## dapE – Succinyl-diaminopimelate desuccinylase in Yersinia pestis [Q7CJI9]

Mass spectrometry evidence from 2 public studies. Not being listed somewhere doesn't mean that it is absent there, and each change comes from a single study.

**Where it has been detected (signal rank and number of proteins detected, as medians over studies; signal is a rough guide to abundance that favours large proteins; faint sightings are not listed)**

• cultured cells  #620 of 1600 (1 study)
• flea proventriculus (Yersinia pestis with Xenopsylla cheopis)  #690 of 1300 (1 study)

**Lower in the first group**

• hdfR deletion vs wild type, grown at 21 °C, in Yersinia pestis KIM10+ grown in LB broth at 21 °C to mid-exponential phase: 1.7x (n=5)
• hdfR deletion vs wild type, grown at 37 °C, in Yersinia pestis KIM10+ grown in LB broth at 37 °C to mid-exponential phase: 2.2x (n=5)